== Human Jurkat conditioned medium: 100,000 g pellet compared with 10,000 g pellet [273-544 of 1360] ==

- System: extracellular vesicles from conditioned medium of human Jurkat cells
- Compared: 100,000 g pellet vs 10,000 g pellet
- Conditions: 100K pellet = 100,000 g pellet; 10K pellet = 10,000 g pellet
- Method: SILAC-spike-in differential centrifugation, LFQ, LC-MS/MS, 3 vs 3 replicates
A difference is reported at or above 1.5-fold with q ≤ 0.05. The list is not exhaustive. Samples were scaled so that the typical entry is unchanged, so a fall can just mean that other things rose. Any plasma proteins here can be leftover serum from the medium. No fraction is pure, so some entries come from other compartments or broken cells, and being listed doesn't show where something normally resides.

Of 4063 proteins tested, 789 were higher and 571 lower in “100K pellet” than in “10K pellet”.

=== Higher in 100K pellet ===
ARPC4 (Actin-related protein 2/3 complex subunit 4): 4.3-fold, 3/3 agree; CXCR4 (C-X-C chemokine receptor type 4): 4.3-fold, 3/3 agree; EEA1 (Early endosome antigen 1): 4.3-fold, 3/3 agree; P2RY8 (S-geranylgeranyl-glutathione receptor P2RY8): 4.2-fold, 3/3 agree; CBLB (E3 ubiquitin-protein ligase CBL-B): 4.2-fold, 3/3 agree; RP2 (Protein XRP2): 4.2-fold, 3/3 agree; CD82 (CD82 antigen): 4.2-fold, 3/3 agree; TTC7B (Tetratricopeptide repeat protein 7B): 4.2-fold, 3/3 agree; RAP1A (Ras-related protein Rap-1A): 4.1-fold, 3/3 agree; FMNL3 (Formin-like protein 3): 4.1-fold, 3/3 agree; SLC39A10 (Zinc transporter ZIP10): 4.1-fold, 3/3 agree; SLC44A1 (Choline transporter-like protein 1): 4.1-fold, 3/3 agree; PLSCR3 (Phospholipid scramblase 3): 4.1-fold, 3/3 agree; PTPRS (Receptor-type tyrosine-protein phosphatase S): 4.1-fold, 3/3 agree; STX16 (Syntaxin-16): 4.1-fold, 3/3 agree; ANXA11 (Annexin A11): 4.1-fold, 3/3 agree; FLVCR1 (Choline/ethanolamine transporter FLVCR1): 4.1-fold, 3/3 agree; SDCBP (Syntenin-1): 4-fold, 3/3 agree; SKI (Ski oncogene): 4-fold, 2/2 agree; CEMIP2 (Cell surface hyaluronidase CEMIP2): 4-fold, 3/3 agree; ANXA4 (Annexin A4): 4-fold, 3/3 agree; SLC31A1 (High affinity copper uptake protein 1): 4-fold, 3/3 agree; MVB12A (Multivesicular body subunit 12A): 4-fold, 3/3 agree; SORT1 (Sortilin): 3.9-fold, 3/3 agree; EHD1 (EH domain-containing protein 1): 3.9-fold, 3/3 agree; SPRY2 (Protein sprouty homolog 2): 3.9-fold, 3/3 agree; PNMA2 (Paraneoplastic antigen Ma2): 3.9-fold, 3/3 agree; LDLRAD4 (Low-density lipoprotein receptor class A domain-containing protein 4): 3.9-fold, 3/3 agree; ANXA6 (Annexin A6): 3.9-fold, 3/3 agree.
GRB2 (Growth factor receptor-bound protein 2): 3.8-fold, 3/3 agree; PDZD11 (PDZ domain-containing protein 11): 3.8-fold, 3/3 agree; CTSG (Cathepsin G): 3.8-fold, 3/3 agree; GYPC (Glycophorin-C): 3.8-fold, 3/3 agree; CTDSP1 (Carboxy-terminal domain RNA polymerase II polypeptide A small phosphatase 1): 3.8-fold, 3/3 agree; PRKCB (Protein kinase C beta type): 3.8-fold, 3/3 agree; APBB1IP (Amyloid beta A4 precursor protein-binding family B member 1-interacting protein): 3.8-fold, 3/3 agree; ARRDC1 (Arrestin domain-containing protein 1): 3.8-fold, 3/3 agree; PLEKHA7 (Pleckstrin homology domain-containing family A member 7): 3.8-fold, 3/3 agree; GOLGA7 (Golgin subfamily A member 7): 3.7-fold, 3/3 agree; CRKL (Crk-like protein): 3.7-fold, 3/3 agree; KRIT1 (Krev interaction trapped protein 1): 3.7-fold, 3/3 agree; PEF1 (Peflin): 3.7-fold, 3/3 agree; RAB12 (Ras-related protein Rab-12): 3.7-fold, 3/3 agree; DOCK10 (Dedicator of cytokinesis protein 10): 3.7-fold, 3/3 agree; PLEKHO1 (Pleckstrin homology domain-containing family O member 1): 3.6-fold, 3/3 agree; ATRN (Attractin): 3.6-fold, 3/3 agree; LIMS1 (LIM and senescent cell antigen-like-containing domain protein 1): 3.6-fold, 3/3 agree; KLRG2 (Killer cell lectin-like receptor subfamily G member 2): 3.6-fold, 3/3 agree; MYO1F (Unconventional myosin-If): 3.6-fold, 3/3 agree; FAM3C (Protein FAM3C): 3.6-fold, 3/3 agree; RAB22A (Ras-related protein Rab-22A): 3.6-fold, 3/3 agree; GNA15 (Guanine nucleotide-binding protein subunit alpha-15): 3.6-fold, 3/3 agree; NCKAP1 (Nck-associated protein 1): 3.6-fold, 3/3 agree; TANC1 (Protein TANC1): 3.6-fold, 3/3 agree; DIP2A (Disco-interacting protein 2 homolog A): 3.6-fold, 3/3 agree; PLEKHO2 (Pleckstrin homology domain-containing family O member 2): 3.6-fold, 3/3 agree; ADAM10 (Disintegrin and metalloproteinase domain-containing protein 10): 3.6-fold, 3/3 agree; PLCG1 (1-phosphatidylinositol 4,5-bisphosphate phosphodiesterase gamma-1): 3.5-fold, 3/3 agree.
PELI1 (E3 ubiquitin-protein ligase pellino homolog 1): 3.5-fold, 2/2 agree; VAV3 (Guanine nucleotide exchange factor VAV3): 3.5-fold, 3/3 agree; SOS1 (Son of sevenless homolog 1): 3.5-fold, 3/3 agree; ANXA2 (Annexin A2): 3.5-fold, 3/3 agree; MVB12B (Multivesicular body subunit 12B): 3.5-fold, 3/3 agree; RALA (Ras-related protein Ral-A): 3.5-fold, 3/3 agree; PPP1R16B (Protein phosphatase 1 regulatory inhibitor subunit 16B): 3.5-fold, 3/3 agree; RRAS (Ras-related protein R-Ras): 3.4-fold, 3/3 agree; CIB1 (Calcium and integrin-binding protein 1): 3.4-fold, 3/3 agree; TBC1D10B (TBC1 domain family member 10B): 3.4-fold, 3/3 agree; ITGA5 (Integrin alpha-5): 3.4-fold, 3/3 agree; EHD4 (EH domain-containing protein 4): 3.4-fold, 3/3 agree; LAT (Linker for activation of T-cells family member 1): 3.4-fold, 3/3 agree; SLC26A2 (Sulfate transporter): 3.4-fold, 3/3 agree; ANKS6 (Ankyrin repeat and SAM domain-containing protein 6): 3.4-fold, 3/3 agree; KATNAL2 (Katanin p60 ATPase-containing subunit A-like 2): 3.4-fold, 3/3 agree; CBL (E3 ubiquitin-protein ligase CBL): 3.4-fold, 3/3 agree; CD226 (CD226 antigen): 3.4-fold, 3/3 agree; GMFG (Glia maturation factor gamma): 3.4-fold, 3/3 agree; TLN2 (Talin-2): 3.4-fold, 3/3 agree; LAMP2 (Lysosome-associated membrane glycoprotein 2): 3.4-fold, 3/3 agree; GNG10/DNAJC25 (Guanine nucleotide-binding protein G(I)/G(S)/G(O) subunit gamma-10): 3.4-fold, 3/3 agree; SLC29A1 (Equilibrative nucleoside transporter 1): 3.4-fold, 3/3 agree; CADM4 (Cell adhesion molecule 4): 3.3-fold, 3/3 agree; MITD1 (MIT domain-containing protein 1): 3.3-fold, 3/3 agree; ARHGAP5 (Rho GTPase-activating protein 5): 3.3-fold, 3/3 agree; VAMP2 (Vesicle-associated membrane protein 2): 3.3-fold, 3/3 agree; IGF2R (Cation-independent mannose-6-phosphate receptor): 3.3-fold, 3/3 agree; PRKCH (Protein kinase C eta type): 3.3-fold, 3/3 agree.
LRRC57 (Leucine-rich repeat-containing protein 57): 3.3-fold, 3/3 agree; KIAA0319L (Dyslexia-associated protein KIAA0319-like protein): 3.3-fold, 3/3 agree; CNKSR2 (Connector enhancer of kinase suppressor of ras 2): 3.3-fold, 3/3 agree; RNF11 (RING finger protein 11): 3.3-fold, 3/3 agree; SOS2 (Son of sevenless homolog 2): 3.3-fold, 3/3 agree; FERMT2 (Fermitin family homolog 2): 3.3-fold, 3/3 agree; LZTR1 (Leucine-zipper-like transcriptional regulator 1): 3.3-fold, 3/3 agree; ITGA2 (Integrin alpha-2): 3.3-fold, 3/3 agree; CETN2 (Centrin-2): 3.3-fold, 2/2 agree; PRKCD (Protein kinase C delta type): 3.3-fold, 3/3 agree; PRKCA (Protein kinase C alpha type): 3.3-fold, 3/3 agree; PIK3R1 (Phosphatidylinositol 3-kinase regulatory subunit alpha): 3.2-fold, 3/3 agree; HRAS (GTPase HRas): 3.2-fold, 3/3 agree; CDC42SE2 (CDC42 small effector protein 2): 3.2-fold, 3/3 agree; GNAO1 (Guanine nucleotide-binding protein G(o) subunit alpha): 3.2-fold, 3/3 agree; CA9 (Carbonic anhydrase 9): 3.2-fold, 3/3 agree; ITGB1BP1 (Integrin beta-1-binding protein 1): 3.2-fold, 3/3 agree; ARPC5L (Actin-related protein 2/3 complex subunit 5-like protein): 3.2-fold, 3/3 agree; MFGE8 (Lactadherin): 3.2-fold, 3/3 agree; CLTA (Clathrin light chain A): 3.2-fold, 3/3 agree; SLC39A6 (Zinc transporter ZIP6): 3.2-fold, 3/3 agree; VTI1A (Vesicle transport through interaction with t-SNAREs homolog 1A): 3.2-fold, 3/3 agree; SLC1A4 (Neutral amino acid transporter A): 3.2-fold, 3/3 agree; ATP9B (Probable phospholipid-transporting ATPase IIB): 3.2-fold, 3/3 agree; ITGAV (Integrin alpha-V): 3.2-fold, 3/3 agree; PTPRA (Receptor-type tyrosine-protein phosphatase alpha): 3.1-fold, 3/3 agree; CD1B (T-cell surface glycoprotein CD1b): 3.1-fold, 3/3 agree; CD99L2 (CD99 antigen-like protein 2): 3.1-fold, 2/2 agree; NFATC2IP (NFATC2-interacting protein): 3.1-fold, 2/2 agree.
NCAM1 (Neural cell adhesion molecule 1): 3.1-fold, 3/3 agree; CAMKV (CaM kinase-like vesicle-associated protein): 3.1-fold, 3/3 agree; LIN7C (Protein lin-7 homolog C): 3.1-fold, 3/3 agree; CD4 (T-cell surface glycoprotein CD4): 3.1-fold, 3/3 agree; C1orf21 (Uncharacterized protein C1orf21): 3.1-fold, 3/3 agree; LY9 (T-lymphocyte surface antigen Ly-9): 3.1-fold, 3/3 agree; SLA (Src-like-adapter): 3.1-fold, 3/3 agree; ARHGAP12 (Rho GTPase-activating protein 12): 3.1-fold, 3/3 agree; CCM2 (Cerebral cavernous malformations 2 protein): 3.1-fold, 3/3 agree; SIGIRR (Single Ig IL-1-related receptor): 3.1-fold, 3/3 agree; SNRPD1 (Small nuclear ribonucleoprotein Sm D1): 3.1-fold, 3/3 agree; CD6 (T-cell differentiation antigen CD6): 3.1-fold, 3/3 agree; CDC42BPA (Serine/threonine-protein kinase MRCK alpha): 3.1-fold, 3/3 agree; RNF130 (E3 ubiquitin-protein ligase RNF130): 3.1-fold, 3/3 agree; SEMA4A (Semaphorin-4A): 3-fold, 3/3 agree; STAT2 (Signal transducer and activator of transcription 2): 3-fold, 3/3 agree; GRAP/GRAPL (GRB2-related adapter protein): 3-fold, 3/3 agree; DSG2 (Desmoglein-2): 3-fold, 3/3 agree; SFT2D3 (Vesicle transport protein SFT2C): 3-fold, 3/3 agree; RAP2B (Ras-related protein Rap-2b): 3-fold, 3/3 agree; EPHA3 (Ephrin type-A receptor 3): 3-fold, 3/3 agree.

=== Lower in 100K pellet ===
PCK2 (Phosphoenolpyruvate carboxykinase [GTP], mitochondrial): 5.6-fold, 3/3 agree; DECR1 (2,4-dienoyl-CoA reductase [(3E)-enoyl-CoA-producing], mitochondrial): 5.6-fold, 3/3 agree; NNT (NAD(P) transhydrogenase, mitochondrial): 5.5-fold, 3/3 agree; ACSF3 (Malonate--CoA ligase ACSF3, mitochondrial): 5.5-fold, 3/3 agree; MRPL46 (Large ribosomal subunit protein mL46): 5.4-fold, 3/3 agree; UQCRC2 (Cytochrome b-c1 complex subunit 2, mitochondrial): 5.4-fold, 3/3 agree; TIMM50 (Mitochondrial import inner membrane translocase subunit TIM50): 5.4-fold, 3/3 agree; VDAC1 (Non-selective voltage-gated ion channel VDAC1): 5.4-fold, 3/3 agree; ATP5MK (ATP synthase F(0) complex subunit k, mitochondrial): 5.3-fold, 3/3 agree.
TUFM (Elongation factor Tu, mitochondrial): 5.2-fold, 3/3 agree; GTF3C2 (General transcription factor 3C polypeptide 2): 5.2-fold, 3/3 agree; U2AF1 (Splicing factor U2AF 35 kDa subunit): 5.1-fold, 3/3 agree; SYMPK (Symplekin): 5.1-fold, 3/3 agree; RAVER1 (Ribonucleoprotein PTB-binding 1): 5-fold, 2/2 agree; MAD1L1 (Mitotic spindle assembly checkpoint protein MAD1): 4.9-fold, 3/3 agree; NDUFS3 (NADH dehydrogenase [ubiquinone] iron-sulfur protein 3, mitochondrial): 4.9-fold, 3/3 agree; CDCA8 (Borealin): 4.9-fold, 3/3 agree; PLK1 (Serine/threonine-protein kinase PLK1): 4.9-fold, 3/3 agree.
CISD1 (CDGSH iron-sulfur domain-containing protein 1): 4.9-fold, 2/2 agree; GFM1 (Elongation factor G, mitochondrial): 4.9-fold, 3/3 agree; OPA1 (Dynamin-like GTPase OPA1, mitochondrial): 4.9-fold, 3/3 agree; TFAM (Transcription factor A, mitochondrial): 4.8-fold, 3/3 agree; PDHA1 (Pyruvate dehydrogenase E1 component subunit alpha, somatic form, mitochondrial): 4.8-fold, 2/2 agree; C1QBP (Complement component 1 Q subcomponent-binding protein, mitochondrial): 4.8-fold, 3/3 agree; MIX23 (Protein MIX23): 4.8-fold, 3/3 agree; HDHD5 (Haloacid dehalogenase-like hydrolase domain-containing 5): 4.8-fold, 3/3 agree; COX5A (Cytochrome c oxidase subunit 5A, mitochondrial): 4.8-fold, 3/3 agree.
NDUFV2 (NADH dehydrogenase [ubiquinone] flavoprotein 2, mitochondrial): 4.7-fold, 2/2 agree; UQCRFS1/UQCRFS1P1 (Cytochrome b-c1 complex subunit Rieske, mitochondrial): 4.6-fold, 2/2 agree; EIF3G (Eukaryotic translation initiation factor 3 subunit G): 4.6-fold, 3/3 agree; HSPA9 (Stress-70 protein, mitochondrial): 4.5-fold, 3/3 agree; TCHP (Trichoplein keratin filament-binding protein): 4.5-fold, 2/2 agree; TBRG4 (FAST kinase domain-containing protein 4): 4.5-fold, 2/2 agree; SLC25A11 (Mitochondrial 2-oxoglutarate/malate carrier protein): 4.5-fold, 3/3 agree; VDAC2 (Non-selective voltage-gated ion channel VDAC2): 4.5-fold, 3/3 agree; CNOT3 (CCR4-NOT transcription complex subunit 3): 4.5-fold, 3/3 agree.
AURKB (Aurora kinase B): 4.5-fold, 3/3 agree; CPT1A (Carnitine O-palmitoyltransferase 1, liver isoform): 4.3-fold, 3/3 agree; SEC11A (Signal peptidase complex catalytic subunit SEC11A): 4.3-fold, 3/3 agree; ACAT1 (Acetyl-CoA acetyltransferase, mitochondrial): 4.2-fold, 3/3 agree; KIF2A (Kinesin-like protein KIF2A): 4.2-fold, 3/3 agree; RPS7 (Small ribosomal subunit protein eS7): 4.2-fold, 3/3 agree; ECHS1 (Enoyl-CoA hydratase, mitochondrial): 4.2-fold, 3/3 agree; MRPS28 (Small ribosomal subunit protein bS1m): 4.2-fold, 2/2 agree; RBMX (RNA-binding motif protein, X chromosome): 4.1-fold, 3/3 agree.
COX6B1 (Cytochrome c oxidase subunit 6B1): 4.1-fold, 3/3 agree; GYG1 (Glycogenin-1): 4.1-fold, 3/3 agree; FAM136A (Protein FAM136A): 4.1-fold, 3/3 agree; MRPL39 (Large ribosomal subunit protein mL39): 4.1-fold, 2/2 agree; PRRC2C (Protein PRRC2C): 4.1-fold, 3/3 agree; KIF22 (Kinesin-like protein KIF22): 4-fold, 2/2 agree; AQR (RNA helicase aquarius): 3.9-fold, 3/3 agree; MRPS33 (Small ribosomal subunit protein mS33): 3.9-fold, 2/2 agree; COX17 (Cytochrome c oxidase copper chaperone): 3.9-fold, 3/3 agree.
UQCRC1 (Cytochrome b-c1 complex subunit 1, mitochondrial): 3.9-fold, 3/3 agree; PPWD1 (Peptidylprolyl isomerase domain and WD repeat-containing protein 1): 3.9-fold, 3/3 agree; NOLC1 (Nucleolar and coiled-body phosphoprotein 1): 3.8-fold, 3/3 agree; DDX42 (ATP-dependent RNA helicase DDX42): 3.8-fold, 3/3 agree; TIMM10 (Mitochondrial import inner membrane translocase subunit Tim10): 3.8-fold, 2/2 agree; TRAF5 (TNF receptor-associated factor 5): 3.7-fold, 3/3 agree; HK1 (Hexokinase-1): 3.7-fold, 3/3 agree; GABARAPL2 (Gamma-aminobutyric acid receptor-associated protein-like 2): 3.6-fold, 2/2 agree; TRIM26 (Tripartite motif-containing protein 26): 3.6-fold, 3/3 agree.
HNRNPH2 (Heterogeneous nuclear ribonucleoprotein H2): 3.6-fold, 2/2 agree; NUP205 (Nuclear pore complex protein Nup205): 3.6-fold, 3/3 agree; EMC1 (ER membrane protein complex subunit 1): 3.6-fold, 3/3 agree; KIF20A (Kinesin-like protein KIF20A): 3.6-fold, 3/3 agree; CD2BP2 (CD2 antigen cytoplasmic tail-binding protein 2): 3.5-fold, 2/2 agree; AIFM1 (Apoptosis-inducing factor 1, mitochondrial): 3.5-fold, 3/3 agree; HINT2 (Adenosine 5'-monophosphoramidase HINT2): 3.5-fold, 3/3 agree; UQCRH (Cytochrome b-c1 complex subunit 6, mitochondrial): 3.5-fold, 3/3 agree; ECI2 (Enoyl-CoA delta isomerase 2): 3.5-fold, 3/3 agree.
EIF2D (Eukaryotic translation initiation factor 2D): 3.4-fold, 3/3 agree; ECH1 (Delta(3,5)-Delta(2,4)-dienoyl-CoA isomerase, mitochondrial): 3.4-fold, 3/3 agree; SCO1 (Protein SCO1 homolog, mitochondrial): 3.4-fold, 3/3 agree; ERP29 (Endoplasmic reticulum resident protein 29): 3.4-fold, 3/3 agree; CNPY2 (Protein canopy homolog 2): 3.4-fold, 2/2 agree; ALYREF (THO complex subunit 4): 3.4-fold, 3/3 agree; ACAA1 (3-ketoacyl-CoA thiolase, peroxisomal): 3.3-fold, 3/3 agree; RPL10A (Large ribosomal subunit protein uL1): 3.3-fold, 3/3 agree; HMOX2 (Heme oxygenase 2): 3.3-fold, 3/3 agree.
SSBP1 (Single-stranded DNA-binding protein, mitochondrial): 3.3-fold, 3/3 agree; RPS19 (Small ribosomal subunit protein eS19): 3.3-fold, 3/3 agree; PLBD2 (Putative phospholipase B-like 2): 3.3-fold, 2/2 agree; RPL38 (Large ribosomal subunit protein eL38): 3.2-fold, 3/3 agree; MANF (Mesencephalic astrocyte-derived neurotrophic factor): 3.2-fold, 3/3 agree; TIMM13 (Mitochondrial import inner membrane translocase subunit Tim13): 3.2-fold, 3/3 agree; MRPL45 (Large ribosomal subunit protein mL45): 3.2-fold, 2/2 agree; CPOX (Oxygen-dependent coproporphyrinogen-III oxidase, mitochondrial): 3.2-fold, 2/2 agree; COA6 (Cytochrome c oxidase assembly factor 6 homolog): 3.2-fold, 2/2 agree.
HK2 (Hexokinase-2): 3.2-fold, 3/3 agree; FIP1L1 (Pre-mRNA 3'-end-processing factor FIP1): 3.2-fold, 3/3 agree; IMPDH2 (Inosine-5'-monophosphate dehydrogenase 2): 3.1-fold, 3/3 agree; SF3B2 (Splicing factor 3B subunit 2): 3.1-fold, 3/3 agree; RPL23 (Large ribosomal subunit protein uL14): 3.1-fold, 3/3 agree; SPAG5 (Sperm-associated antigen 5): 3.1-fold, 3/3 agree; NEMF (Ribosome quality control complex subunit NEMF): 3.1-fold, 3/3 agree; NUP188 (Nucleoporin NUP188): 3-fold, 3/3 agree; CHCHD3 (MICOS complex subunit MIC19): 3-fold, 3/3 agree.
HSPE1 (10 kDa heat shock protein, mitochondrial): 3-fold, 3/3 agree; WBP11 (WW domain-binding protein 11): 3-fold, 3/3 agree; VAPA (Vesicle-associated membrane protein-associated protein A): 3-fold, 3/3 agree; ZNF598 (E3 ubiquitin-protein ligase ZNF598): 3-fold, 3/3 agree; EXOSC1 (Exosome complex component CSL4): 3-fold, 2/2 agree; LAMP1 (Lysosome-associated membrane glycoprotein 1): 2.9-fold, 3/3 agree; WDHD1 (WD repeat and HMG-box DNA-binding protein 1): 2.9-fold, 3/3 agree; FUBP1 (Far upstream element-binding protein 1): 2.9-fold, 3/3 agree; ACTR1B (Beta-centractin): 2.9-fold, 3/3 agree.
BIRC5 (Baculoviral IAP repeat-containing protein 5): 2.9-fold, 3/3 agree; STAU2 (Double-stranded RNA-binding protein Staufen homolog 2): 2.9-fold, 3/3 agree; PHKA1 (Phosphorylase b kinase regulatory subunit alpha, skeletal muscle isoform): 2.8-fold, 2/2 agree; UQCRB (Cytochrome b-c1 complex subunit 7): 2.8-fold, 3/3 agree; NOMO1 (BOS complex subunit NOMO1): 2.8-fold, 3/3 agree; SUCLG2 (Succinate--CoA ligase [GDP-forming] subunit beta, mitochondrial): 2.8-fold, 3/3 agree; NUCKS1 (Nuclear ubiquitous casein and cyclin-dependent kinase substrate 1): 2.8-fold, 3/3 agree; RPS21 (Small ribosomal subunit protein eS21): 2.8-fold, 3/3 agree; NRBP1 (Nuclear receptor-binding protein): 2.8-fold, 3/3 agree.
KPNA3 (Importin subunit alpha-4): 2.8-fold, 3/3 agree; TPR (Nucleoprotein TPR): 2.8-fold, 3/3 agree; BMP2K (BMP-2-inducible protein kinase): 2.8-fold, 3/3 agree; CRYBG1 (Beta/gamma crystallin domain-containing protein 1): 2.8-fold, 3/3 agree; RABEP1 (Rab GTPase-binding effector protein 1): 2.7-fold, 3/3 agree; CNOT11 (CCR4-NOT transcription complex subunit 11): 2.7-fold, 2/2 agree; LSM4 (U6 snRNA-associated Sm-like protein LSm4): 2.7-fold, 3/3 agree; HNRNPH3 (Heterogeneous nuclear ribonucleoprotein H3): 2.7-fold, 3/3 agree; RAD50 (DNA repair protein RAD50): 2.7-fold, 3/3 agree.
CYLD (Ubiquitin carboxyl-terminal hydrolase CYLD): 2.7-fold, 3/3 agree; KHDRBS1 (KH domain-containing, RNA-binding, signal transduction-associated protein 1): 2.7-fold, 3/3 agree; MATR3 (Matrin-3): 2.7-fold, 3/3 agree; CPSF1 (Cleavage and polyadenylation specificity factor subunit 1): 2.6-fold, 3/3 agree; MYCBP2 (E3 ubiquitin-protein ligase MYCBP2): 2.6-fold, 3/3 agree; RPS17 (Small ribosomal subunit protein eS17): 2.6-fold, 3/3 agree; CSTF2 (Cleavage stimulation factor subunit 2): 2.6-fold, 3/3 agree; NCLN (BOS complex subunit NCLN): 2.6-fold, 3/3 agree; LIG3 (DNA ligase 3): 2.6-fold, 3/3 agree.